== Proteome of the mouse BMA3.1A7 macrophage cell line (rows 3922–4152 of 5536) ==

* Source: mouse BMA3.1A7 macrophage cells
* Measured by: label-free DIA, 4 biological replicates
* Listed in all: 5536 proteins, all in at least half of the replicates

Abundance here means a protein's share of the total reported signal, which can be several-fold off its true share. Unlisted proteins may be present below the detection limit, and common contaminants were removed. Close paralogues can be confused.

Rank,Gene,Protein name,Share (ppm)
3922,Psmg3,Proteasome assembly chaperone 3,7.4
3923,Chtf18,Chromosome transmission fidelity protein 18 homolog,7.4
3924,Hook3,Protein Hook homolog 3,7.4
3925,Slu7,Pre-mRNA-splicing factor SLU7,7.4
3926,Rbm4/Rbm4b,RNA-binding protein 4,7.4
3927,Oxr1,Oxidation resistance protein 1,7.4
3928,Tollip,Toll-interacting protein,7.4
3929,Mrpl33,Large ribosomal subunit protein bL33m,7.4
3930,Lpl,Lipoprotein lipase,7.4
3931,Galns,N-acetylgalactosamine-6-sulfatase,7.4
3932,Glt8d1,Glycosyltransferase 8 domain-containing protein 1,7.4
3933,Stard3nl,STARD3 N-terminal-like protein,7.4
3934,Unc93b1,Protein unc-93 homolog B1,7.3
3935,Tmem63a,Mechanosensitive cation channel TMEM63A,7.3
3936,Lsm1,U6 snRNA-associated Sm-like protein LSm1,7.3
3937,Abitram,Protein Abitram,7.3
3938,Rala,Ras-related protein Ral-A,7.3
3939,Galnt12,Polypeptide N-acetylgalactosaminyltransferase 12,7.3
3940,Orc6,Origin recognition complex subunit 6,7.3
3941,Txnrd3,Thioredoxin reductase 3,7.3
3942,Mrpl53,Large ribosomal subunit protein mL53,7.3
3943,Nav1,Neuron navigator 1,7.3
3944,Ppip5k1/Ppip5k2,Inositol hexakisphosphate and diphosphoinositol-pentakisphosphate kinase 1,7.3
3945,Atl3,Atlastin-3,7.3
3946,Chkb,Choline/ethanolamine kinase,7.3
3947,Tmed1,Transmembrane emp24 domain-containing protein 1,7.3
3948,Coq4,"Ubiquinone biosynthesis protein COQ4 homolog, mitochondrial",7.3
3949,Irgq,Immunity-related GTPase family Q protein,7.2
3950,Smdt1,"Essential MCU regulator, mitochondrial",7.2
3951,Mrpl51,Large ribosomal subunit protein mL51,7.2
3952,Gpt,Alanine aminotransferase 1,7.2
3953,Spns1,Protein spinster homolog 1,7.2
3954,Mtif2,"Translation initiation factor IF-2, mitochondrial",7.2
3955,Mvb12a,Multivesicular body subunit 12A,7.2
3956,Dnajc24,DnaJ homolog subfamily C member 24,7.2
3957,Gga3,ADP-ribosylation factor-binding protein GGA3,7.2
3958,Chchd4,Mitochondrial intermembrane space import and assembly protein 40,7.2
3959,Akap9,A-kinase anchor protein 9,7.2
3960,Osbpl9,Oxysterol-binding protein-related protein 9,7.2
3961,Gcdh,"Glutaryl-CoA dehydrogenase, mitochondrial",7.2
3962,Prmt6,Protein arginine N-methyltransferase 6,7.2
3963,Sgf29,SAGA-associated factor 29,7.2
3964,Guk1,Guanylate kinase,7.2
3965,Tmem68,DGAT1/2-independent enzyme synthesizing storage lipids,7.2
3966,Poglut3,Protein O-glucosyltransferase 3,7.2
3967,Alkbh3,Alpha-ketoglutarate-dependent dioxygenase alkB homolog 3,7.2
3968,Trmu,Mitochondrial tRNA-specific 2-thiouridylase 1,7.2
3969,Adss1,Adenylosuccinate synthetase isozyme 1,7.1
3970,Uri1,Unconventional prefoldin RPB5 interactor,7.1
3971,Mtx2,Metaxin-2,7.1
3972,Brd7,Bromodomain-containing protein 7,7.1
3973,Nup42,Nucleoporin NUP42,7.1
3974,Gle1,mRNA export factor GLE1,7.1
3975,Ints5,Integrator complex subunit 5,7.1
3976,Tmf1,TATA element modulatory factor,7.1
3977,Hsd17b8,(3R)-3-hydroxyacyl-CoA dehydrogenase,7.1
3978,Spc24,Kinetochore protein Spc24,7.1
3979,Vmp1,Vacuole membrane protein 1,7.1
3980,Haus1,HAUS augmin-like complex subunit 1,7.1
3981,Adam10,Disintegrin and metalloproteinase domain-containing protein 10,7.1
3982,Cyria,CYFIP-related Rac1 interactor A,7.1
3983,Rasa3,Ras GTPase-activating protein 3,7.1
3984,Tlk2,Serine/threonine-protein kinase tousled-like 2,7.1
3985,Kif20b,Kinesin-like protein KIF20B,7.1
3986,Kif20a,Kinesin-like protein KIF20A,7.1
3987,Retreg1,Reticulophagy regulator 1,7.1
3988,Ggcx,Vitamin K-dependent gamma-carboxylase,7.1
3989,Foxred1,FAD-dependent oxidoreductase domain-containing protein 1,7
3990,Pdcd2l,Programmed cell death protein 2-like,7
3991,Ttl,Tubulin--tyrosine ligase,7
3992,Tlr2,Toll-like receptor 2,7
3993,Cnp,"2',3'-cyclic-nucleotide 3'-phosphodiesterase",7
3994,Ube3c,Ubiquitin-protein ligase E3C,7
3995,Pctp,Phosphatidylcholine transfer protein,7
3996,Cyp4f3,Cytochrome P450 4F3,7
3997,Rpusd2,Pseudouridylate synthase RPUSD2,7
3998,Cyb5r4,Cytochrome b5 reductase 4,7
3999,Triobp,TRIO and F-actin-binding protein,7
4000,Mib1,E3 ubiquitin-protein ligase MIB1,7
4001,Dr1,Protein Dr1,7
4002,Tsen15,tRNA-splicing endonuclease subunit Sen15,7
4003,Luzp1,Leucine zipper protein 1,7
4004,Smg8,Nonsense-mediated mRNA decay factor SMG8,7
4005,RO60,RNA-binding protein Ro60,7
4006,Ythdc2,3'-5' RNA helicase YTHDC2,7
4007,Dennd4b,DENN domain-containing protein 4B,7
4008,Sp2,Transcription factor Sp2,6.9
4009,Ppp1r2,Protein phosphatase inhibitor 2,6.9
4010,Arsg,Arylsulfatase G,6.9
4011,Znf24,Zinc finger protein 24,6.9
4012,Ddhd2,Triacylglycerol hydrolase DDHD2,6.9
4013,Nanp,N-acylneuraminate-9-phosphatase,6.9
4014,Cbx4,E3 SUMO-protein ligase CBX4,6.9
4015,Snx20,Sorting nexin-20,6.9
4016,Etv3,ETS translocation variant 3,6.9
4017,Sh2b1,SH2B adapter protein 1,6.9
4018,Tmub1,Transmembrane and ubiquitin-like domain-containing protein 1,6.8
4019,Lims1,LIM and senescent cell antigen-like-containing domain protein 1,6.8
4020,Lonp2,"Lon protease homolog 2, peroxisomal",6.8
4021,Cdkn1b,Cyclin-dependent kinase inhibitor 1B,6.8
4022,Timmdc1,"Complex I assembly factor TIMMDC1, mitochondrial",6.8
4023,Katna1,Katanin p60 ATPase-containing subunit A1,6.8
4024,Sra1,Steroid receptor RNA activator 1,6.8
4025,Gpatch8,G patch domain-containing protein 8,6.8
4026,Znf592,Zinc finger protein 592,6.8
4027,Ube2h,Ubiquitin-conjugating enzyme E2 H,6.8
4028,Notch2,Neurogenic locus notch homolog protein 2,6.8
4029,Pelo,Protein pelota homolog,6.7
4030,Zfand6,AN1-type zinc finger protein 6,6.7
4031,Parl,"Presenilin-associated rhomboid-like protein, mitochondrial",6.7
4032,Pef1,Peflin,6.7
4033,Tcf25,Ribosome quality control complex subunit TCF25,6.7
4034,Sphk2,Sphingosine kinase 2,6.7
4035,Tjap1,Tight junction-associated protein 1,6.7
4036,Arhgap31,Rho GTPase-activating protein 31,6.7
4037,Hbs1l,HBS1-like protein,6.7
4038,Trappc11,Trafficking protein particle complex subunit 11,6.7
4039,Mgat2,"Alpha-1,6-mannosyl-glycoprotein 2-beta-N-acetylglucosaminyltransferase",6.7
4040,Slc30a1,Proton-coupled zinc antiporter SLC30A1,6.7
4041,Stk17b,Serine/threonine-protein kinase 17B,6.7
4042,Rb1,Retinoblastoma-associated protein,6.7
4043,Rab12,Ras-related protein Rab-12,6.7
4044,Q80WR5,UPF0688 protein C1orf174 homolog,6.7
4045,Grpel2,"GrpE protein homolog 2, mitochondrial",6.7
4046,Nme6,Nucleoside diphosphate kinase 6,6.6
4047,Prpf18,Pre-mRNA-splicing factor 18,6.6
4048,Polr2m,DNA-directed RNA polymerase II subunit GRINL1A,6.6
4049,Htt,Huntingtin,6.6
4050,Abcb6,ATP-binding cassette sub-family B member 6,6.6
4051,Vsir,V-type immunoglobulin domain-containing suppressor of T-cell activation,6.6
4052,Exosc7,Exosome complex exonuclease RRP42,6.6
4053,Crebbp,Histone lysine acetyltransferase CREBBP,6.6
4054,Gale,UDP-glucose 4-epimerase,6.6
4055,Abhd16a,Phosphatidylserine lipase ABHD16A,6.6
4056,Rab11fip5,Rab11 family-interacting protein 5,6.6
4057,Man1b1,"Endoplasmic reticulum mannosyl-oligosaccharide 1,2-alpha-mannosidase",6.6
4058,Bag1,BAG family molecular chaperone regulator 1,6.6
4059,Slc35e1,Solute carrier family 35 member E1,6.6
4060,Uaca,Uveal autoantigen with coiled-coil domains and ankyrin repeats,6.6
4061,Rps6ka4,Ribosomal protein S6 kinase alpha-4,6.6
4062,Mbd1,Methyl-CpG-binding domain protein 1,6.6
4063,Syap1,Synapse-associated protein 1,6.6
4064,Eif4e2,Eukaryotic translation initiation factor 4E type 2,6.5
4065,Uap1,UDP-N-acetylhexosamine pyrophosphorylase,6.5
4066,Rasa2,Ras GTPase-activating protein 2,6.5
4067,Ccdc50,Coiled-coil domain-containing protein 50,6.5
4068,Cog3,Conserved oligomeric Golgi complex subunit 3,6.5
4069,Smc6,Structural maintenance of chromosomes protein 6,6.5
4070,Slc16a10,Monocarboxylate transporter 10,6.5
4071,Nbn,Nibrin,6.5
4072,Sepsecs,O-phosphoseryl-tRNA(Sec) selenium transferase,6.5
4073,Tbc1d13,TBC1 domain family member 13,6.5
4074,Tmem106b,Transmembrane protein 106B,6.5
4075,Nxt1,NTF2-related export protein 1,6.5
4076,Usp16,Ubiquitin carboxyl-terminal hydrolase 16,6.5
4077,Dffa,DNA fragmentation factor subunit alpha,6.5
4078,Plxna1,Plexin-A1,6.5
4079,Q8K039,Uncharacterized protein KIAA1143 homolog,6.5
4080,Hck,Tyrosine-protein kinase HCK,6.5
4081,Pde2a,"cGMP-dependent 3',5'-cyclic phosphodiesterase",6.5
4082,Slc7a8,Large neutral amino acids transporter small subunit 2,6.5
4083,Tsr3,18S rRNA aminocarboxypropyltransferase,6.5
4084,Brf1,Transcription factor IIIB 90 kDa subunit,6.5
4085,Sccpdh,Saccharopine dehydrogenase-like oxidoreductase,6.5
4086,Usp48,Ubiquitin carboxyl-terminal hydrolase 48,6.5
4087,Rxrb,Retinoic acid receptor RXR-beta,6.4
4088,Ears2,"Nondiscriminating glutamyl-tRNA synthetase EARS2, mitochondrial",6.4
4089,Gcc2,GRIP and coiled-coil domain-containing protein 2,6.4
4090,Pip4p1,"Type 1 phosphatidylinositol 4,5-bisphosphate 4-phosphatase",6.4
4091,Mief1,Mitochondrial dynamics protein MID51,6.4
4092,Marchf5,E3 ubiquitin-protein ligase MARCHF5,6.4
4093,Emc6,ER membrane protein complex subunit 6,6.4
4094,Cc2d1a,Coiled-coil and C2 domain-containing protein 1A,6.4
4095,Xrcc5,X-ray repair cross-complementing protein 5,6.4
4096,Hdac6,Protein deacetylase HDAC6,6.4
4097,Pigk,GPI-anchor transamidase,6.4
4098,Saraf,Store-operated calcium entry-associated regulatory factor,6.4
4099,Haus4,HAUS augmin-like complex subunit 4,6.4
4100,Bicd1/Bicd2,Protein bicaudal D homolog 1,6.3
4101,Pnisr,Arginine/serine-rich protein PNISR,6.3
4102,Rin3,Ras and Rab interactor 3,6.3
4103,Clec10a,C-type lectin domain family 10 member A,6.3
4104,Nxn,Nucleoredoxin,6.3
4105,Myom3,Myomesin-3,6.3
4106,Mkln1,Muskelin,6.3
4107,Bach1,Transcription regulator protein BACH1,6.3
4108,Stau2,Double-stranded RNA-binding protein Staufen homolog 2,6.3
4109,Thtpa,Thiamine-triphosphatase,6.3
4110,Fbxo28,F-box only protein 28,6.3
4111,Rps6kb1,Ribosomal protein S6 kinase beta-1,6.3
4112,Arfgap3,ADP-ribosylation factor GTPase-activating protein 3,6.3
4113,Rilpl2,RILP-like protein 2,6.3
4114,Rad18,E3 ubiquitin-protein ligase RAD18,6.3
4115,Sigirr,Single Ig IL-1-related receptor,6.3
4116,Ikbkg,NF-kappa-B essential modulator,6.3
4117,Steep1,STING ER exit protein,6.3
4118,Wls,Protein wntless homolog,6.3
4119,Cdca5,Sororin,6.3
4120,Gigyf1,GRB10-interacting GYF protein 1,6.3
4121,Nrbp1,Nuclear receptor-binding protein,6.2
4122,Map3k7,Mitogen-activated protein kinase kinase kinase 7,6.2
4123,Tmem120a,Transmembrane protein 120A,6.2
4124,Taf10,Transcription initiation factor TFIID subunit 10,6.2
4125,Fbxo3,F-box only protein 3,6.2
4126,Gnpat,Dihydroxyacetone phosphate acyltransferase,6.2
4127,Wbp4,WW domain-binding protein 4,6.2
4128,Tmod1,Tropomodulin-1,6.2
4129,Radx,RPA-related protein RADX,6.2
4130,Slbp,Histone RNA hairpin-binding protein,6.2
4131,Slc30a7,Zinc transporter 7,6.2
4132,Tax1bp1,Tax1-binding protein 1 homolog,6.2
4133,Rnaseh1,Ribonuclease H1,6.2
4134,Hmgn2,Non-histone chromosomal protein HMG-17,6.2
4135,Rreb1,Ras-responsive element-binding protein 1,6.2
4136,Kin,DNA/RNA-binding protein KIN17,6.2
4137,Ppfibp1,Liprin-beta-1,6.2
4138,Nadk2,"NAD kinase 2, mitochondrial",6.2
4139,Ccny,Cyclin-Y,6.2
4140,Maff,Transcription factor MafF,6.2
4141,Pex19,Peroxisomal biogenesis factor 19,6.2
4142,Commd6,COMM domain-containing protein 6,6.2
4143,Prrc2b,Protein PRRC2B,6.2
4144,Znf106,Zinc finger protein 106,6.2
4145,Mettl14,N(6)-adenosine-methyltransferase non-catalytic subunit METTL14,6.1
4146,Ascc3,Activating signal cointegrator 1 complex subunit 3,6.1
4147,Gpt2,Alanine aminotransferase 2,6.1
4148,Map1b,Microtubule-associated protein 1B,6.1
4149,Cdkn1a,Cyclin-dependent kinase inhibitor 1,6.1
4150,Tal1,T-cell acute lymphocytic leukemia protein 1 homolog,6.1
4151,Tnrc6b,Trinucleotide repeat-containing gene 6B protein,6.1
4152,Med6,Mediator of RNA polymerase II transcription subunit 6,6.1